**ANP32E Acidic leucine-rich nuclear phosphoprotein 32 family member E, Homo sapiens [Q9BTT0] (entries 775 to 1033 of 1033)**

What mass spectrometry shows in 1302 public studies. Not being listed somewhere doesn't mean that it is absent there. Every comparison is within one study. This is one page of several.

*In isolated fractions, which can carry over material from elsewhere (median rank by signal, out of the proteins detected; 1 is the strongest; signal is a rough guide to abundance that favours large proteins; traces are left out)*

NB-EBC1 cells, plasma membrane; no. 770 of 5000 (1 study)
MIA PaCa-2 cells, culture medium; no. 580 of 2500 (1 study)
MDA-MB-231 cells, sheddome supernatant; no. 540 of 2100 (1 study)
U2OS cells, mitochondria-enriched membranes; no. 750 of 3900 (1 study)
BEAS-2B cells, nucleus; no. 740 of 3600 (1 study)
16HBE14o- cells, microvesicles (Homo sapiens with Mycobacteroides abscessus); no. 840 of 4500 (1 study)
U937 cells, culture medium; no. 580 of 2100 (1 study)
HCT116 cells, culture medium; no. 630 of 2500 (1 study)
K562 cells, lysosomal insoluble fraction; no. 770 of 3600 (1 study)
HEK293 cells, nucleoplasm; no. 780 of 3700 (2 studies, 770 to 790)
kidney organoids, cellular fraction; no. 850 of 4100 (1 study)
fibroblasts, cytosol (Homo sapiens with Murine respirovirus); no. 1000 of 5900 (1 study)
neuroblastoma xenograft, plasma membrane; no. 870 of 4300 (1 study)
umbilical vein endothelial cells, mitochondria (Homo sapiens with Acinetobacter baumannii); no. 670 of 2600 (1 study)
fibroblasts, cytosol; no. 1100 of 6100 (1 study)
KG-1a cells, SMA-resistant membranes; no. 710 of 2700 (1 study)
kidney organoids, extracellular matrix; no. 830 of 3500 (1 study)
Huh7 cells, cytoplasm; no. 1100 of 5700 (1 study)
HEK293T cells, FUS droplets; no. 700 of 2400 (1 study)
PANC-1 cells, culture medium; no. 840 of 2800 (1 study)
SK-N-AS cells, plasma membrane; no. 1100 of 4400 (1 study)
liver, low-speed pellet; no. 980 of 3600 (1 study)
Kelly cells, plasma membrane; no. 950 of 3400 (1 study)
HEK293F cells, nucleus; no. 1500 of 5100 (1 study)
HEK293T cells, microsomes; no. 1700 of 6400 (1 study)

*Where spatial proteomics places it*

cytosol; U2OS cells, Flp-In 293 cells, HEK293 cells, iPSC-CMs, CFBE41o- cells, A549 cells
nucleus; NCI-H1568 cells, NCI-H1975 cells, NCI-H2009 cells, SGBS preadipocytes, HCT116 cells

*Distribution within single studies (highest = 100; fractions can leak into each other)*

bone cancer cell lines 100, haematopoietic and lymphoid cancer cell lines 93, soft tissue cancer cell lines 65, lung cancer cell lines 64, down to thyroid cancer cells 28
HCC1599 cells 100, HCC2157 cells 62, BT-549 cells 41, MDA-MB-468 cells 38, down to SUM185PE cells 30
HCC1599 cells 100, HCC2157 cells 62, BT-549 cells 52, MDA-MB-468 cells 50, down to MDA-MB-231 cells 43
neural progenitor cells 100, induced pluripotent stem cells 30, cortical neurons 14
embryoid bodies 100, induced pluripotent stem cells 65, foreskin fibroblasts 41
embryoid bodies 100, embryonic stem cells 76, foreskin fibroblasts 47
ACHN cells 100, Caki-1 cells 86, ECRF24 cells 73, Caki-2 cells 50, down to A-498 cells 49
PL-21 cells 100, OCI-AML2 cells 84, SIG-M5 cells 80, HEL92.1.7 cells 79, down to MM1 cells 37
A375 cells 100, SH-4 cells 62, RPMI-7951 cells 57, SK-MEL-1 cells 53, down to SK-MEL-3 cells 37
P12-ICHIKAWA cells 100, RCH-ACV cells 99, MN-60 cells 98, HPB-ALL cells 77, down to DND-41 cells 29
COR-L24 cells 100, TT cells 77, SU.86.86 cells 76, KYSE-270 cells 36
2102Ep cells 100, embryonic stem cells 97, foreskin fibroblasts 29
HFE cells 100, NUGC cells 78, MKN cells 46
induced pluripotent stem cells 100, iPSC-derived endothelial cells 60, HUVEC 28
SK-N-AS cells 100, Jurkat cells 84, HEK293T cells 60, CAL-33 cells 42
vertebra 100, pelvis 39, skull 29
stromal vascular fraction 100, white adipose tissue 49
Hep3B cells 100, PH5CH hepatocytes 90, HuH-1 cells 88, PLC/PRF/5 cells 80, down to HuH-6 cells 28
NCI-H1975 cells 100, SK-MEL-147 cells 94, A431 cells 92, Jurkat cells 90, down to SK-MEL-2 cells 47
AsPC-1 cells 100, SW1990 cells 75, Panc 10.05 cells 39, HPAC cells 26, down to MIA PaCa-2 cells 20
Hep3B cells 100, PH5CH cells 89, HuH-1 cells 89, PLC/PRF/5 cells 80, down to Huh-6 cells 28
NCI-H1437 cells culture medium 100, NCI-H23 cells culture medium 100, NCI-H1975 cells culture medium 29
PANC-1 cells 100, PANC-1 and stellate cell co-culture 81
PANC-1 cells 100, PANC-1 and stellate cell co-culture 76, pancreatic stellate cells 30
A2780 cells 100, KURAMOCHI cells 76, NIH:OVCAR-3 cells 72, IGROV1 cells 61, down to JHOC-5 cells 33
fractions of neural stem cells: cytosol 100, whole 83, nucleus 37
fractions of HEK293T cells: whole 100, REEP5-positive ER membrane vesicles 56, microsomes 53
fractions of HEK293T cells: whole 100, SEC61b-positive ER membrane vesicles 66, microsomes 45
fractions of MDA-MB-231 cells: large extracellular vesicles 100, small extracellular vesicles 31, blebbisomes 11, motile vesicles 7

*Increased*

human 22Rv1 prostate cancer cells vs human RWPE-1 benign prostate epithelial cells; 22Rv1 prostate cancer cells vs benign RWPE-1 cells, both in MEM: 3x (n=3)
primary human brain astrocytes cultured from healthy cortical tissue; SARS-CoV-2 infection vs mock: 1.3x (n=3)
primary human brain astrocytes cultured from healthy cortical tissue; HIV-1 and SARS-CoV-2 co-infection vs mock: 1.3x (n=3)
human C3A hepatocellular carcinoma cells; 3D culture vs 2D culture: 1.9x (n=3)
human Calu-3 cells; SARS-CoV-2 infection (24 h) vs mock: 2x (n=3)
cultured human cells (FamC set); Torin vs DMSO: 1.3x (n=4)
embryoid bodies differentiated from human hi12 iPSCs vs human hi12 induced pluripotent stem cells; embryoid bodies vs iPSCs: 1.5x (n=3)
primary normal human epidermal keratinocytes (NHEK) expanded in culture; UVA irradiation (7 days) vs unirradiated: quantified only in UVA 7 d (n=3)
esophageal biopsies from humans; Barrett's esophagus vs normal esophagus: 1.5x (n=5)
crude chromatin fraction of human HEK293 cells; heat shock vs control: 9.7x (n=3)
crude chromatin fraction of human HEK293 cells; heat shock followed by recovery vs control: 7.6x (n=3)
human HEK293 wild-type cells; hypoxia (1% O2, 1 week) vs normoxia (21% O2): 1.7x (n=3)
human hematopoietic stem cells cultured ex vivo; day 11 vs day 7 of culture: 3.3x (n=4)
hepatic progenitor cells (day 9 of differentiation) derived from human embryonic stem cells; HNF4A DNA-binding domain deletion vs wild type, at day 9: 1.9x (n=4)
immature hepatocytes (day 16 of differentiation) derived from human embryonic stem cells; HNF4A DNA-binding domain deletion vs wild type, at day 16: 1.7x (n=4)
human HT-29 colorectal adenocarcinoma cells; 25 µM mitragynine (24 h) vs DMSO vehicle: 1.7x (n=5)
human Huh7.5 hepatoma cells transduced with lentivirus; Zika virus infection vs mock, in empty-vector control cells: 1.7x (n=4)
human imBMEP-A immortalized bone marrow erythroid progenitor cells; day 7 vs day 0 of differentiation: 2.2x (n=8)
H9 human embryonic stem cells differentiating into induced neurons by NGN2 induction; day 8 vs day 0 of neuronal differentiation: 1.4x (n=2)
H9 human embryonic stem cells differentiating into induced neurons by NGN2 induction; day 10 vs day 0 of neuronal differentiation: 1.5x (n=2)
day-12 induced neurons derived from human H9 embryonic stem cells; FAM134A/B/C triple knockout vs wild type: 1.4x (n=3)
day-12 induced neurons derived from human H9 embryonic stem cells; FAM134A/B/C and TEX264 quadruple knockout vs wild type: 1.4x (n=3)
day-12 induced neurons derived from human H9 embryonic stem cells; FAM134A/B/C, TEX264 and CCPG1 quintuple knockout vs wild type: 1.5x (n=3)
human induced pluripotent stem cells 201B7 vs human dermal fibroblasts HDF1388 in culture; iPSC 201B7 vs parental dermal fibroblasts: 5.3x (n=3)
iPSC-derived neurons expressing FUS-eGFP; 10 nM obatoclax (24 h) vs DMSO, in P525L mutant FUS-eGFP neurons: 1.8x
liver tissue from patients with hepatocellular carcinoma; hepatocellular carcinoma tumor vs adjacent non-tumor tissue: 2.2x (n=124)
surgically resected lung tissue from lung adenocarcinoma patients; lung adenocarcinoma vs matched adjacent normal lung: 2.3x (n=22)
human MDA-MB-231 breast cancer cells; Melbourne Medium vs conventional DMEM, both in 2D culture: 1.6x (n=4)
neural progenitor cells differentiated from human induced pluripotent stem cells vs human induced pluripotent stem cells; neural progenitor cells vs pluripotent stem cells: 3.3x (n=6)
formalin-fixed paraffin-embedded pancreas tissue from people; acinar cell carcinoma vs normal: 2.7x (n=9)
formalin-fixed paraffin-embedded pancreas tissue from people; pancreatoblastoma vs normal: 2.9x (n=9)
formalin-fixed paraffin-embedded pancreas tissue from people; pancreatic ductal adenocarcinoma vs normal: 1.6x (n=9)
human PaTu-8902 pancreatic cancer cells; 500 nM brequinar (7 days) vs DMSO: 1.4x (n=3)
human PaTu-8902 pancreatic cancer cells; 5 uM brequinar (7 days) vs DMSO: 2.5x (n=3)
formalin-fixed paraffin-embedded soft tissue sarcoma tumours from patients; synovial sarcoma vs undifferentiated pleomorphic sarcoma: 1.7x (n=8)
sonicate fluid from arthroplasty components removed at revision surgery from people; periprosthetic joint infection vs non-infectious arthroplasty failure: 2.5x (n=24)
human thymus tissue; type B3 thymoma vs type A thymoma: 2.7x (n=5)

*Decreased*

human 1BR3-hTERT immortalized fibroblasts; 6 Gy irradiation (48 h) vs untreated, in PBRM1 knockout cells: 1.4x (n=2)
human A1847 ovarian cancer cells; dBET6-resistant vs parental: 1.8x (n=4)
human A375 melanoma cells; auranofin vs untreated control: 1.8x (n=3)
human A375 melanoma cells; CR-1-31-B (10 nM, 36 h) vs DMSO: 1.6x (n=4)
human A549 lung adenocarcinoma cells; bleomycin (60 ug/mL, 72 h) vs DMSO control: 2.4x (n=5)
human A549 lung carcinoma cells; cisplatin vs dimethylformamide vehicle: 1.5x (n=5)
sorted CD14++CD16- classical blood monocytes of adults; ARDS vs healthy control: 2x (n=4)
high-abundance-protein-depleted serum from adult humans; COVID-19 patients vs healthy controls: 1.6x (n=7)
human BT-549 breast cancer cells vs human MCF-10A breast epithelial cells; BT-549 triple-negative breast cancer cells vs non-tumorigenic MCF-10A cells: 1.6x (n=9)
engineered cardiac microtissues from human embryonic stem cell-derived cardiomyocytes and fibroblasts; hESC-macrophage engraftment vs no macrophages, day 14: 1.6x (n=9)
human pluripotent stem cell-derived cardiac organoids (DM-matured) with corrected DSP gene; INCB054329 vs vehicle in DSP-corrected organoids: 1.6x (n=4)
human cerebral organoids derived from stem cells; day 70 vs day 0 of differentiation: 1.3x (n=4)
human cerebral organoids derived from stem cells; day 120 vs day 0 of differentiation: 1.5x (n=4)
extracellular vesicles isolated from the interstitium of human colon tissue; colon tumour vs non-tumour mucosa: 2.9x (n=10)
conditioned basal media from primary human coronary artery smooth muscle cells; L37AY40A mutant anastellin (30 µM, 24 h) vs untreated: quantified only in control (n=3)
cortical neurons differentiated from human induced pluripotent stem cells vs neural progenitor cells differentiated from human induced pluripotent stem cells; neurons vs neural progenitor cells: 6.6x (n=6)
10-week cortical organoids differentiated from human induced pluripotent stem cells vs human induced pluripotent stem cells (UCLiOO017-A-1 line); cortical organoids (IDMA medium) vs undifferentiated iPSCs: 2.7x (n=3)
10-week cortical organoids differentiated from human induced pluripotent stem cells vs human induced pluripotent stem cells (UCLiOO017-A-1 line); cortical organoids (BrainPhys medium) vs undifferentiated iPSCs: 3.4x (n=3)
cultured human cells; STM METTL3 inhibitor vs DMSO: 2x (n=4)
adipocytes differentiated in culture from stromal vascular fraction cells of human subcutaneous adipose tissue; rosiglitazone vs solvent control: 1.7x (n=7)
human DLD-1 colorectal cancer cells; WEHI-092 (10 µM, 6 h) vs DMSO: 1.5x (n=5)
human DLD-1 colorectal adenocarcinoma cells; WEHI-092 (6 h) vs DMSO: 1.5x (n=5)
frontal cortex tissue homogenates from human donors; Alzheimer's disease (Braak 4-6) vs non-demented controls (Braak 0-3): 1.6x (n=30)
human GSC456 glioblastoma stem cells; YRDC knockdown vs control knockdown, both in high threonine medium: 1.4x (n=4)
human HCT116 colorectal cancer cells; CSC-enriched spheroids in serum-free 3D culture vs adherent parental cells in serum-containing medium: 1.6x (n=3)
human HEK293T cells; chronic heat stress 39 °C for 4 days vs 37 °C, wild type: 2x (n=3)
human HEK293T cells; chronic heat stress 39 °C for 4 days vs 37 °C, Hsp90α knockout: 1.7x (n=3)
human HEK293T cells; chronic heat stress 39 °C for 4 days vs 37 °C, Hsp90β knockout: 1.6x (n=3)
human HEK293T cells; MG132 vs DMSO in complete medium: 1.8x (n=4)
human HEK293T cells; MG132 vs DMSO in cysteine-free medium: 2.9x (n=4)
human induced pluripotent stem cells undergoing hepatogenic differentiation; day 12 of hepatogenic differentiation vs day 0 undifferentiated: 4.3x (n=4)
human induced pluripotent stem cells undergoing hepatogenic differentiation; day 12 of HC3X differentiation vs day 0 undifferentiated: 5.2x (n=4)
human induced pluripotent stem cells undergoing hepatogenic differentiation; day 20 of HC3X differentiation vs day 0 undifferentiated: 4.5x (n=4)
human HMC3 microglial cells; narciclasine (24 h) vs DMSO: 1.7x (n=3)
human hTERT RPE-1 retinal pigment epithelial cells; ionizing radiation-induced senescence vs proliferating cells: 2.7x (n=4)
human IMR-32 neuroblastoma cells stably transduced with shRNA lentivirus; PHLDA1 silencing vs control shRNA: 1.6x (n=5)
NP-40-insoluble fraction of human IMR90 lung fibroblasts; replicative senescent vs proliferative: 1.9x (n=4)
NP-40-insoluble fraction of human IMR90 lung fibroblasts; replicative senescent vs proliferative, both ATP-supplemented: 2x (n=4)
proliferative early-passage human IMR90 lung fibroblasts; Inflachromene (5 days) vs untreated: 2.5x (n=3)
proliferative early-passage human IMR90 lung fibroblasts; serum starvation (0.01% FBS, 1 day) vs complete medium: 1.9x (n=3)
induced hepatocytes differentiated from human iPSCs in culture vs human induced pluripotent stem cells; induced hepatocytes vs iPSCs, both control: 4.5x (n=5)
human hiPSC-derived Ngn2-induced neurons vs human hiPSCs; Ngn2-induced neurons (18 days) vs hiPSCs: 4.5x (n=2)
H9 human embryonic stem cells differentiating into induced neurons by NGN2 induction; day 1 vs day 0 of neuronal differentiation: 1.3x (n=2)
human iPSC-derived NGN2-induced glial-free excitatory neurons (igNeurons) differentiated from iPSCs; 9 days of differentiation vs undifferentiated iPSCs: 2.7x (n=3)
human iPSC-derived NGN2-induced glial-free excitatory neurons (igNeurons) differentiated from iPSCs; day 15 vs day 9 of differentiation: 3.8x (n=3)
human iPSC-derived NGN2-induced glial-free excitatory neurons (igNeurons) differentiated from iPSCs; day 40 neurons vs undifferentiated iPSCs: 30x (n=3)
human KOLF2.1J iPSCs differentiated into neurons in culture; day 7 of neuronal differentiation vs undifferentiated iPSCs: 2.1x (n=5)
human KOLF2.1J iPSCs differentiated into neurons in culture; day 10 of neuronal differentiation vs undifferentiated iPSCs: 2.9x (n=5)
human KOLF2.1J iPSCs differentiated into neurons in culture; day 14 of neuronal differentiation vs undifferentiated iPSCs: 4.1x (n=5)
human KOLF2.1J iPSCs differentiated into neurons in culture; day 21 of neuronal differentiation vs undifferentiated iPSCs: 4.3x (n=5)
human KOLF2.1J iPSCs differentiated into neurons in culture; day 28 of neuronal differentiation vs undifferentiated iPSCs: 5.8x (n=5)
human NGN3-inducible iPSC-derived neurons (NGN3m line) differentiated in culture; day 5 vs day 3 of doxycycline-induced NGN3 differentiation: 1.6x (n=3)
human Ff-I01 iPSCs differentiated into hepatocyte-like cells in 2D culture; day 4 of differentiation vs day 0 iPSCs: 1.5x (n=2)
human Ff-I01 iPSCs differentiated into hepatocyte-like cells in 2D culture; day 7 of differentiation vs day 0 iPSCs: 2.4x (n=3)
human Ff-I01 iPSCs differentiated into hepatocyte-like cells in 2D culture; day 9 of differentiation vs day 0 iPSCs: 2.6x (n=3)
human Ff-I01 iPSCs differentiated into hepatocyte-like cells in 2D culture; day 11 of differentiation vs day 0 iPSCs: 3.5x (n=3); this study has 3 more such comparisons
human JMSU1 bladder cancer cells; erdafitinib-resistant vs parental: 2.2x (n=3)
NP-40-soluble proteins of human K562 cells; heat shock (1 h recovery) vs mock shock: 2.1x (n=3)
NP-40-soluble proteins of human K562 cells; heat shock (2 h recovery) vs mock shock: 2x (n=3)
lysosomes isolated by Lyso-IP from human K562 CRISPRi cells (total lysosomal extract); ATP6V1E1 knockdown vs non-targeting control: 1.9x (n=3)
human K562 chronic myeloid leukemia cells and their imatinib-resistant derivative ImR; imatinib-resistant ImR vs parental K562, both drug-free: 1.5x (n=4)
immortalized human KM155C25 skeletal muscle satellite cells; differentiation day 4 (96 h) vs proliferating myoblasts (day -1): 1.5x (n=3)
human LNCaP prostate cancer cells grown as 3D organoids in matrix; bicalutamide-resistant vs parental: 2.1x (n=4)
human LNCaP prostate cancer cells grown as 3D organoids in matrix; apalutamide-resistant vs parental: 1.5x (n=4)
human LNCaP cells grown in charcoal-stripped serum medium; 10 nM R1881 vs ethanol vehicle: 1.7x (n=3)
human MDA-MB-231 breast cancer cells; palbociclib (7 days) vs DMSO, in serum-containing medium: 2.4x (n=2)
human MDA-MB-231 breast cancer cells; palbociclib (7 days) vs DMSO, serum-free medium for the last 24 h: 2.3x (n=3)
serum-free culture medium of human MDA-MB-231 breast cancer cells; palbociclib (7 days) vs DMSO: 2x (n=3)
human MDA-MB-231 triple-negative breast cancer cells; radioresistant vs parental (radiosensitive): 2.1x (n=3)
extracellular vesicles secreted by human MOLM-14 acute myeloid leukemia cells; 10 nM crenolanib plus 50 nM HPI-1 vs DMSO control: 1.5x (n=3)
primary human myotubes differentiated in culture from skeletal muscle myoblasts in serum-free medium; IGF1 supplementation vs none, day 5 of differentiation: 2x (n=4)
primary human myotubes differentiated in culture from skeletal muscle myoblasts in serum-free medium; IGF1 supplementation vs none, day 8 of differentiation: 1.5x (n=4)
primary human myotubes differentiated in culture from skeletal muscle myoblasts in serum-free medium; day 10 vs day 1 of differentiation, without IGF1: 2.6x (n=4)
primary human myotubes differentiated in culture from skeletal muscle myoblasts in serum-free medium; day 10 vs day 1 of differentiation, with IGF1: 2.9x (n=4)
pancreatic cells differentiated in vitro from human embryonic stem cell line HUES8; day 59 duct-like organoids vs day 13 pancreatic progenitors: 1.9x (n=3)
human ReNcell neural stem cells differentiated into neurons; day 18 vs day 0 of neuronal induction, 2D culture: 1.5x (n=2)
human RPE1 cells arrested in G1 with palbociclib; palbociclib 6 days vs 2 days: 1.4x (n=3)
human RPE1 cells arrested in G1 with palbociclib; palbociclib alone (enlarged) vs palbociclib plus Torin1 for 6 days: 1.6x (n=3)
human RPE1 cells arrested in G1 with palbociclib; enlarged cells vs contact-inhibited cells, both in palbociclib for 6 days: 1.4x (n=3)
human SH-SY5Y neuroblastoma cells; FT671 vs DMSO, undifferentiated: 1.8x (n=3)
human SH-SY5Y neuroblastoma cells; retinoic acid in 10% FBS for 6 days vs undifferentiated: 1.8x (n=3)
human SH-SY5Y neuroblastoma cells; retinoic acid then retinoic acid plus TPA in 10% FBS for 6 days vs undifferentiated: 1.7x (n=3)
human SH-SY5Y neuroblastoma cells; retinoic acid in 3% FBS for 6 days vs undifferentiated: 1.7x (n=3)
human SH-SY5Y neuroblastoma cells; differentiation for 10 days vs undifferentiated, wild type: 1.9x (n=3)
sputum of adults and adolescents; primary ciliary dyskinesia vs cystic fibrosis before therapy: 2.3x (n=29)
sputum of people with cystic fibrosis; ELX/TEZ/IVA treatment vs baseline before treatment: 1.5x (n=23)
human SUM159 breast cancer cells; MZ1-resistant vs parental: 2.6x (n=4)
intact dorsal forebrain-enriched telencephalic organoids grown from human H9 embryonic stem cells; day 90 vs day 60: 1.4x (n=3)
culture supernatant of human THP-1 cells; TNF plus cycloheximide (4 h) vs before treatment: 1.7x (n=4)
culture supernatant of human THP-1 cells; TNF plus cycloheximide (24 h) vs before treatment: 2.2x (n=4)
PMA-differentiated human THP-1 macrophages vs human THP-1 cells; PMA-differentiated M0 macrophages vs undifferentiated THP-1 monocytes: 3.2x (n=3)
tumour interstitial fluid from human skin tumour biopsies; squamous cell carcinoma vs basal cell carcinoma: 2x (n=7)
human U251 glioblastoma cells under continuous temozolomide treatment; temozolomide for 10 days vs untreated: 1.6x (n=5)

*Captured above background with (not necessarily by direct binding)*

RIME pull-downs from human 42D enzalutamide-resistant prostate cancer cells; ARNTL pull-down vs IgG, enzalutamide-resistant 42D cells: 2.8x (n=4)
affinity purifications from human cells expressing SARS-CoV-2 Nsp1; Nsp1 pull-down vs control pull-down: quantified only in Nsp1 (n=3)
streptavidin pull-downs of biotinylated proteins from fixed human cultured cells; XIST RNA FISH+ labeling vs control: 3.2x (n=3)
BioID streptavidin pull-downs of BirA*-ARGLU1 from human Flp-In T-REx 293 cells vs streptavidin pull-downs of BirA* control from human Flp-In T-REx 293 cells; BirA*-ARGLU1 pull-down vs BirA* alone, both vehicle-treated: 20x (n=2)
streptavidin BioID pull-downs from human HEK293 T-REx Flp-In cells; BirA*-METTL16 (N-terminal) pull-down vs NLS-BirA*: 3.1x (n=3)
BioID proximity-labeling pull-downs from human Flp-In T-REx 293 cells; BirA-ADAR1 p110 EAA mutant vs BirA-GFP, both poly(I:C) treated: quantified only in p110 EAA poly(I:C) (n=3)
anti-HA pull-downs from formaldehyde-crosslinked human HAP1 cells; SRBD1-HA pull-down vs parental cells without HA tag: 2.1x (n=4)
streptavidin pull-downs from human HCT116 cells; base-edited endogenous p53-BirA* fusion vs uncut T2A-BirA* cells (no guide RNA): quantified only in p53-BirA* fusion (n=3)
streptavidin pull-downs of biotinylated nuclear proteins from human HCT116 cells; RBM42-APEX2 pull-down vs parental control without APEX2, untreated: quantified only in RBM42-APEX2 untreated (n=3)
streptavidin pull-downs of biotinylated nuclear proteins from human HCT116 cells; RBM42-APEX2 pull-down vs parental control without APEX2, both etoposide-treated: quantified only in RBM42-APEX2 etoposide (n=3)
APEX proximity-labelling streptavidin pull-downs from human HEK293 cells expressing mu-opioid receptor; EYA4-APEX vs cytosolic APEX: 10x (n=3)
streptavidin pull-downs from human HEK293 cells; EHMT2-BirA*Flag pull-down vs BirA*Flag alone: 48x (n=3)
anti-GFP pull-downs from human HEK293-derived cells; TTC33-EGFP pull-down vs non-tagged control: 2.3x (n=3)
acyl-biotin exchange streptavidin pull-downs from human HEK293 cells; hydroxylamine-treated (S-palmitoylated protein enrichment) vs no hydroxylamine control: 16x (n=4)
Strep-Tactin pull-downs from human HEK293T cell lysate; H1.2 pull-down vs empty beads: 200x (n=3)
Strep-tag pull-downs from human HEK293T cell lysate with recombinant H1.2 bait vs Strep-tag pull-downs from human HEK293T cell lysate with no bait protein; H1.2 pull-down vs beads only: 78x (n=3)
anti-FLAG pull-downs from human HEK293T cells; FLAG-Nup50 (aa 1-120) pull-down vs empty vector: quantified only in FLAG-Nup50 1-120 (n=3)
anti-GFP chromatin pull-downs from human HEK293T cells with doxycycline-induced GFP-tagged protein; ZBTB11-GFP pull-down vs GFP alone: quantified only in ZBTB11-GFP (n=2)
anti-GFP chromatin pull-downs from human HEK293T cells with doxycycline-induced GFP-tagged protein; ZBTB7A-GFP pull-down vs GFP alone: quantified only in ZBTB7A-GFP (n=2)
streptavidin pull-downs of biotinylated proteins from human HEK293T cells expressing miniTurbo fusions; MAFG miniTurbo pull-down (DMSO) vs NLS-miniTurbo control: quantified only in MAFG DMSO (n=2)
native mononucleosome chromatin immunoprecipitates from human HEK293T cells; VPS72 antibody IP vs GFP antibody IP: 6.1x (n=2)
anti-FLAG pull-downs from human HEK293T cells co-expressing the ISG15 conjugation enzymes E1, E2 and E3; FLAG-GAPDH pull-down vs FLAG-GFP alone, both with conjugation-defective ISG15-AA: 3.2x (n=3)
ChIP pull-downs of crosslinked chromatin from human Jurkat cells; MYB ChIP vs IgG ChIP, both DMSO-treated: 3.1x (n=4)
ChIP pull-downs of crosslinked chromatin from human Jurkat cells; MYB ChIP vs IgG ChIP, both dTAG-treated: 2.1x (n=4)
RIME pull-downs from human LNCaP prostate cancer cells; ARNTL pull-down vs IgG, cells in FBS: quantified only in ARNTL FBS (n=4)
RIME pull-downs from human LNCaP prostate cancer cells; ARNTL pull-down vs IgG, cells treated with enzalutamide for 48 h: quantified only in ARNTL enzalutamide (n=4)
RIME pull-downs from human MCF-7 cells; TRIM24 pull-down vs IgG: quantified only in MCF-7 TRIM24 (n=4)
His6-tagged bait pull-downs on m-IMAC columns from human MCF-7 cell lysate; His6-Max pull-down vs His6-GFP control pull-down: 4.3x (n=3, technical repeats)
streptavidin pull-downs of cell-surface proximity-labelled human MEL562 melanoma cells; TLR7 probe vs IgG control: 5.3x (n=3)
neutravidin pull-downs of biotinylated proteins from human NB4 cells expressing BirA ligase; C/EBPα p42-BirA vs BirA alone: 3.5x (n=8)
neutravidin pull-downs of biotinylated proteins from human NB4 cells expressing BirA ligase; C/EBPα p30-BirA vs BirA alone: 2.9x (n=4)
KMT2A-rearranged B-cell precursor acute lymphoblastic leukemia patient-derived xenograft cells isolated from spleens of NSG mice; surface biotinylation pull-down vs non-biotinylated control: quantified only in Biotinylated (n=11)
Ni-NTA pull-downs of RNF4-TULIP2 constructs from human U2OS cells; RNF4-TULIP2 pull-down vs RNF4-TULIP2-ΔGG pull-down: quantified only in RNF4-TULIP2 (n=2)

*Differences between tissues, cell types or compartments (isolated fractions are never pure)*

Homo sapiens; embryonal carcinoma cells vs foreskin fibroblasts: 3.5x higher (n=3)
Homo sapiens A549 cells; late vs early endosomes, infected without amphotericin B: 1.7x lower (n=3)
guanidine-HCl extracts of thoracic aortic aneurysm tissue from patients; anion exchange early peak vs protein extract: 39x higher (n=3)
guanidine-HCl extracts of thoracic aortic aneurysm tissue from patients; anion exchange late peak vs early peak: 3.1x lower (n=3)
Homo sapiens culture medium; CAF secretome vs colorectal cancer cell secretome: 1.5x lower (n=9)
microdissected layers of human developing neocortex; cortical plate vs ventricular zone: 3x lower (n=4, technical repeats)
Homo sapiens cultured cells; nucleus vs cytoplasm in mock-infected cells: 4.5x lower (n=4)
Homo sapiens; embryonic stem cells vs foreskin fibroblasts: 3.4x higher (n=3)
Homo sapiens; fibroblasts vs iPSCs: 1.4x lower (n=3)
Homo sapiens; foreskin fibroblasts vs H9 embryonic stem cells: 1.6x lower (n=3)
Homo sapiens plasma membrane; HBMEC/ciB vs hCMEC/D3 plasma membrane: 1.6x higher (n=3)
Homo sapiens; immortalized HCMEC/D3 cells vs primary HBMVEC: 1.7x higher (n=3)
Homo sapiens HEK293F cells; nuclear fraction vs cytoplasmic fraction: 4.1x lower (n=4)
human HEK293T cells expressing cleavable epitope-tagged REEP5; microsomes vs cell lysate: 1.9x lower (n=3)
human HEK293T cells expressing cleavable epitope-tagged SEC61b; microsomes vs cell lysate: 2.3x lower (n=3)
Homo sapiens; HT-29 cells vs iPSCs: 1.5x lower (n=3)
Homo sapiens; HUVECs vs iPSCs: 3.2x lower (n=3)
Homo sapiens iPSC-derived cortical neurons; neurites vs somata, wild-type ZNF804A: 2.1x lower (n=5)
Homo sapiens; KURAMOCHI vs OVSAHO cells: 1.9x higher (n=6)
Homo sapiens; KURAMOCHI vs CAOV3 cells: 2.1x higher (n=6)
sorted cells of the IDH1-mutant astrocytoma-derived line LGG275 after growth factor withdrawal; CD44-negative GLAST-negative oligodendrocyte-like cells vs CD44-positive GLAST-positive astrocyte-like cells: 1.9x higher (n=3)
extracellular vesicles from human MDA-MB-231 breast cancer cells; MoVes vs small EVs: 4.3x lower (n=3)
human neural stem cells; nucleus vs whole cell input: 2.2x lower (n=4)
human neural stem cells; nucleus vs cytosol: 2.7x lower (n=4)
Homo sapiens; hSYN1::dTomato+ neurons vs SOX2::EGFP+ progenitors at day 40: 2.5x lower (n=3)
Homo sapiens; hSYN1::dTomato+ neurons vs SOX2::EGFP+ progenitors at day 60: 2.1x lower (n=3)
Homo sapiens; hSYN1::dTomato+ neurons vs SOX2::EGFP+ progenitors at day 90: 2x lower (n=3)
Homo sapiens; hSYN1::dTomato+ neurons vs SOX2::EGFP+ progenitors at day 120: 2.1x lower (n=3)
Homo sapiens; PC3 vs 22RV1 cells, both vehicle controls in full medium: 2.7x lower (n=2)
Homo sapiens; RKO cells vs iPSCs: 1.5x lower (n=3)
Homo sapiens; SCC-25 cells vs HSC-6 cells: 2.5x higher (n=3)
Homo sapiens; skull vs vertebra: 2.6x lower (n=15)
human SW480 colorectal cancer cells; small extracellular vesicles vs cell lysate: quantified only in SW480 lysate (n=3)
human SW480 colorectal cancer cells; small membrane-bound remnants vs cell lysate: quantified only in SW480 lysate (n=3)
Homo sapiens; whole adipose tissue vs stromal vascular fraction: 1.9x lower (n=7)

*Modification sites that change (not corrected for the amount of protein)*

K113 acetylation (Q9BTT0): human HAP1 cells; HDAC3 knockout with catalytically inactive HDAC3 vs wild type: 1.9x lower (n=3)
K254 acetylation (Q9BTT0): human HAP1 cells; MS-275 (3 µM, 24 h) vs untreated: 1.8x lower (n=3)
K254 acetylation (Q9BTT0): human HAP1 cells; HDAC3 knockout with catalytically inactive HDAC3 vs wild type: 1.7x lower (n=3)
S62 phosphorylation (Q9BTT0): human MM.1S multiple myeloma cells; 18 nM carfilzomib (24 h) vs DMSO: 25x higher (n=3)
Y235 phosphorylation (Q9BTT0): human BL-2 Burkitt lymphoma cells; 30 min anti-IgM stimulation vs unstimulated, both with DMSO solvent: 2.5x higher (n=2)